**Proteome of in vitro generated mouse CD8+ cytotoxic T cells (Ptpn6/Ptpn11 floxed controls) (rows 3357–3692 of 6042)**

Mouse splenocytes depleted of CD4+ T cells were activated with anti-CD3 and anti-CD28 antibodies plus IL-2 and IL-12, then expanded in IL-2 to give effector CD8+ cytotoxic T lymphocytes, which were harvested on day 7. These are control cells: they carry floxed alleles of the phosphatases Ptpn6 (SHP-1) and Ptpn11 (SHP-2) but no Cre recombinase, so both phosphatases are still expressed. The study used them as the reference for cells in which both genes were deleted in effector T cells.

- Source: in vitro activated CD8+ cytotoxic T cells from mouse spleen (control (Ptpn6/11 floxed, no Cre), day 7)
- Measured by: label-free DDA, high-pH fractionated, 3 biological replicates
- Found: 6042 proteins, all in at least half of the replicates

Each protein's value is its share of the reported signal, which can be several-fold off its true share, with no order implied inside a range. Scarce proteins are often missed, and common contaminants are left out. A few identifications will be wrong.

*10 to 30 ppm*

- Abcd1
- Abcd3
- Abhd16a
- Acot13
- Acsf3
- Adam10
- Aen
- Agfg2
- Akap1
- Aldh3a2
- Anapc7
- Anln
- Arid2
- Armc1
- B4galt5
- Bcl2
- Bcl7c
- Brap
- Brcc3
- Brd3
- Brox
- Carnmt1
- Casp1
- Ccdc51
- Ccnb2
- Cd2ap
- Cd37
- Cdk13
- Cdk2ap1/Cdk2ap2
- Cdk5
- Cenph
- Cetn3
- Chchd6
- Chek1
- Chtf18
- Chuk
- Ckb
- Clpb
- Cmip
- Cnot11
- Cnpy3
- Cog1
- Cog7
- Coq6
- Coq9
- Csnk1g1
- Ctc1
- Ctdspl2
- Cxxc1
- Cyb5r4
- Cyld
- Dcaf8
- Dcp1b
- Ddx55
- Dennd11
- Derl1
- Dgcr8
- Dgkz
- Dhrs1
- Dis3l2
- Dnah8
- Dnajb12
- Dnajc19
- Dnajc21
- Dnmt3a
- Dpy19l1
- Dvl2
- Eef1akmt1
- Eif1ad
- Eif2ak3
- Eif4enif1
- Eml3
- Enah
- Enoph1
- Ero1b
- Etnk1
- Ets1
- Evi2b
- Eya3
- Fam177a1
- Fam76b
- Fnbp4
- Fto
- Gaa
- Gimap1
- Gins4
- Gng12
- Gns
- Golga7
- Gosr2
- Grsf1
- Gstt2
- Gtse1
- H3-3a/H3-5
- Haus1
- Haus7
- Havcr2
- Hdhd2
- Heatr6
- Hectd3
- Hgh1
- Hmgcl
- Hspa4l
- Ifrd2
- Ilvbl
- IntS13
- Ist1
- Jmjd6
- Kdm3b
- Kmt2b
- Kmt2d
- Kti12
- Lime1
- Lin7c
- Lrrc57
- Maea
- Mafg
- Mapkapk3
- Mcl1
- Mcm3ap
- Med12
- Med16
- Med24
- Mettl13
- Mettl26
- Mindy3
- Mkln1
- Mrpl43
- Mrpl53
- Mrps11
- Mrps15
- Mrps18a
- Mrps25
- Mtmr1
- Mtmr6
- Myo1e
- Naglu
- Nbas
- Nceh1
- Ndfip2
- Ndufaf1
- Ndufaf2
- Nelfa
- Nelfcd
- Nfkbib
- Nfs1
- Nfya
- Nfyb
- Nlrc5
- Nrf1
- Nt5c3a
- Oard1
- Oxa1l
- Paip1
- Parp2
- Paxbp1
- Pcca
- Pdhx
- Pdk1
- Pex19
- Pmf1
- Pofut1
- Polr2g
- Ppm1f
- Ppp1r9b
- Ppp2r5e
- Ppp4r3b
- Prkaca
- Prkca
- Prpf18
- Psmg4
- Ptgr2
- Ptpmt1
- Ptpn12
- Pttg1ip
- Pus7l
- Q80WR5 – UPF0688 protein C1orf174 homolog
- Qtrt1
- R3hdm1
- Rab4b
- Rabgef1
- Rassf1
- Rassf5
- Rbm45
- Riox1
- Rpusd2
- Sap130
- Sap30bp
- Scarb2
- Sdhd
- Setd7
- Sigirr
- Sirt1
- Skap1
- Slc25a20
- Slc25a22
- Slc25a25/Slc25a23
- Slfn9
- Snx27
- Sp140
- Sp3
- Spast
- Spc25
- Spg21
- Sppl2a
- Spty2d1
- Sqle
- Srcap
- Srfbp1
- Strbp
- Strn4
- Surf1
- Suv39h1
- Syap1
- Tab1
- Tbc1d1
- Tbcc
- Tcf25
- Tcirg1
- Tdp1
- Tex264
- Tjp1
- Tmem160
- Tmem165
- Tmem87a
- Tox4
- Traf1
- Trappc5
- Trappc6b
- Trp53i11
- Txnip
- Uap1l1
- Ube2g2
- Ube4a
- Unc119b
- Usp3
- Usp48
- Vamp8
- Virma
- Vmp1
- Vps13a
- Vps39
- Vps45
- Vps4a
- Vps53
- Vsir
- Xpo6
- Yipf5
- Ythdf3
- Zfpl1
- Znf512
- Zzef1

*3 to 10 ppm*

- Acot11
- Arhgap26
- Armt1
- Arpc1a
- Atm
- Baz2a
- Bckdk
- Btf3l4
- Clec2d
- Cox20
- Crk
- Dcaf5
- Dctn5
- Dffa
- Dhrs11
- Dhrs13
- Dnajc24
- Eif4ebp2
- Elovl5
- Eno3
- Eppk1
- Fbxo22
- Ggps1
- Gins1
- Gng2
- Gramd4
- Gripap1
- Gtf3c5
- Hacd2
- Helz
- Hltf
- Ints8
- Junb
- Kctd10
- Limk2
- Map3k7
- Mapk9
- Mbp
- Med20
- Mrpl17
- Mrps12
- Mrps21
- Ndc80
- Nfatc1
- Noa1
- Notch2
- Nxt1
- Osgep
- Parp4
- Pccb
- Pdcl
- Pigk
- Pip4k2a
- Pip4k2c
- Plgrkt
- Polb
- Ppp3r1
- Psmb5
- Rab5b
- Reep4
- Rel
- Rmi2
- Rnf7
- Sdhc
- Selenot
- Senp3
- Sgk3
- Shc1
- Slc12a4
- Strip1
- Taf5
- Taf9
- Tapbpl
- Tgfbr2
- Trappc1
- Ube2q1
- Uchl1
- Ugdh
- Uqcc2
- Uri1
- Vps35l
- Vps50
- Zc3h13
- Zc3h7a